PA4914, Probable transcriptional regulator in Pseudomonas aeruginosa

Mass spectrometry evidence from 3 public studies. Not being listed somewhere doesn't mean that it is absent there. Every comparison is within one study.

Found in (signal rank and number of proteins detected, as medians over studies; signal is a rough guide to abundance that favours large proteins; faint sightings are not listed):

- cultured cells | #2200 of 4100 (1 study)
- cultured cells (Pseudomonas aeruginosa with Pseudomonas phage WCHPA-P1) | #2400 of 3400 (1 study)

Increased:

- Pseudomonas aeruginosa cultured in LB medium to early stationary phase; oxaborole-resistant mutant 5 vs wild type: quantified only in Mutant 5 (n=4)
- Pseudomonas aeruginosa cultured in LB medium to early stationary phase; oxaborole-resistant mutant 7 vs wild type: quantified only in Mutant 7 (n=4)
- Pseudomonas aeruginosa cultured in LB medium to early stationary phase; oxaborole-resistant mutant 10 vs wild type: quantified only in Mutant 10 (n=4)
- Pseudomonas aeruginosa cultured in LB medium to early stationary phase; oxaborole-resistant mutant 11 vs wild type: quantified only in Mutant 11 (n=4)